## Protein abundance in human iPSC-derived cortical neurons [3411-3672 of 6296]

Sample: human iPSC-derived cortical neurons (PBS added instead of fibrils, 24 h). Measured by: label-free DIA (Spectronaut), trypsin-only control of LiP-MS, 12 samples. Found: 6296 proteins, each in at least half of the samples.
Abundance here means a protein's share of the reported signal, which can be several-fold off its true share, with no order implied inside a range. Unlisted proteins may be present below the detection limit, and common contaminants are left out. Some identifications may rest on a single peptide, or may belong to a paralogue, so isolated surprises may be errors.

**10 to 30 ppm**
  AAR2
  ABCF2
  ABHD6
  ABL1
  ACAD11
  ADAM10
  ADPGK
  AFG2A
  AGAP3
  AK6
  AP1S2
  APBB1
  APIP
  APOOL
  ARFGAP2
  ATP9A
  BCL2
  BOD1L1
  BORCS5
  BRD1
  BRSK2
  C19orf25
  C2CD2L
  C2CD5
  CADM3
  CAST
  CBFB
  CBX2
  CBX4
  CD99L2
  CENPA
  CHD3
  CHEK1
  CIAO2B
  CISD1
  CMC2
  CNIH2
  CNOT11
  CNOT2
  CNTN1
  CNTNAP2
  COMMD2
  CPE
  CPVL
  CWF19L1
  DBT
  DDB2
  DDX41
  DHX16
  DLG3
  DMAP1
  DNAJA3
  DNAJC19
  DNAJC5
  DNPEP
  DPH5
  DRG2
  DROSHA
  ECHDC1
  EIF2B2
  EIF4E2
  ELP2
  EMILIN3
  EMX1/EMX2
  ERBB4
  ERCC2
  ERG28
  EXOC1
  EXOC2
  EXOC8
  FAM136A
  FAM177A1
  FAM32A
  FAM50A
  FAT3
  FIBP
  FNTA
  FTH1
  GABARAP
  GABARAPL1
  GALM
  GGCX
  GHITM
  GLMN
  GMEB2
  GMFG
  GNAZ
  GNL2
  GNPNAT1
  GOLPH3
  GOSR1
  GPC6
  GPX8
  GRN
  GTF3C3
  HINT3
  HIP1R
  HIRIP3
  HLA-C
  HLCS
  HPF1
  HSD17B8
  IGBP1
  IKBIP
  IMP4
  INPP4A
  INTS11
  ISCU
  ITGA6
  JMJD6
  JUP
  KIF3A
  KLHL9/KLHL13
  LCLAT1
  LIMS1
  LMF2
  LSG1
  LYAR
  MEAF6
  MED30
  METTL14
  METTL9
  MIA2
  MINPP1
  MMAB
  MORC3
  MPP2
  MPRIP
  MRPL1
  MRPL41
  MRPL58
  MRPS16
  MRPS18B
  MT-ND1
  MTMR3
  MYT1
  NBAS
  NDUFA6
  NDUFAF2
  NDUFB6
  NDUFV3
  NEMF
  NHEJ1
  NKIRAS2
  NMD3
  NOSIP
  NQO1
  NRDC
  NRDE2
  NSA2
  NTHL1
  NUDCD3
  NUDT11
  OSBPL6
  OVCA2
  PAWR
  PAX3
  PCDHB2
  PCIF1
  PCM1
  PCNT
  PCSK1N
  PCYT1B
  PDE1B
  PDK3
  PDLIM4
  PDPR
  PEX1
  PHACTR4
  PHF2
  PIP5K1A
  PIPOX
  PJA2
  PLPP3
  PML
  POGLUT1
  POLD2
  POLR1B
  POLR2G
  POLR2K
  POMP
  POP1
  POU3F2
  PPIP5K2
  PRRC2A
  PRSS23
  PSRC1
  PTGIS
  PTRH2
  PUS7
  QSER1
  RAB12
  RADIL
  RBBP5
  RBM33
  RBM5
  RCL1
  RDH14
  RFK
  RGL2
  RMDN3
  RNF181
  RNF5
  RPF2
  RPP30
  RRBP1
  RRP15
  SACS
  SAMD1
  SEC24D
  SELENOT
  SERINC1
  SETD1A
  SH3BGRL2
  SIL1
  SLC25A20
  SLC27A1
  SLC35A4
  SLC4A8
  SLIT1
  SMAD4
  SNRPB
  SNTA1
  SNTB1
  SOS1
  SPC24
  SRCIN1
  SRGAP2
  STAG1
  STAG2
  STARD3NL
  STMN4
  TCEAL3
  TFIP11
  THOC7
  TIMM8B
  TMEM11
  TMEM128
  TMEM256
  TMEM70
  TNC
  TOX4
  TRIM3
  TRIM33
  TSC2
  TTC13
  UQCC2
  UTP18
  WASHC3
  WASHC5
  WDR48
  WIPF2
  WRNIP1
  XPC
  YARS2
  ZC3H13
  ZMAT2
  ZMPSTE24
  ZMYM4
  ZNF521
  ZNF768
  ZNG1F/ZNG1C/ZNG1E/…